## GPD1L, Glycerol-3-phosphate dehydrogenase, Canis lupus

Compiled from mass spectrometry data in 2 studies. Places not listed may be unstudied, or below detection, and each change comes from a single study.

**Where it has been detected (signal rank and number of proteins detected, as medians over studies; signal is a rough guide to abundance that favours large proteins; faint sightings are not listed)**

* mammary tumor: rank 1400 of 2000 (1 study)

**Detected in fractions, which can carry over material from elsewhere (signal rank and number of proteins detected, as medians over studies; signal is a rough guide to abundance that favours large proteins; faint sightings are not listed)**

* jejunum, mucus: rank 64 of 3500 (1 study)
* duodenum, mucus: rank 76 of 3300 (1 study)
* ileum, mucus: rank 200 of 3100 (1 study)
* proximal colon, mucus: rank 510 of 3200 (1 study)
* distal colon, mucus: rank 800 of 3600 (1 study)

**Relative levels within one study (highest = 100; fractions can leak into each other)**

* duodenum mucus 100, jejunum mucus 97, ileum mucus 42, stomach mucus 38, down to cecum mucus 2

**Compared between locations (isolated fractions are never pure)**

* proximal colon vs jejunum — gastrointestinal mucus from dogs — 9× lower (n=2)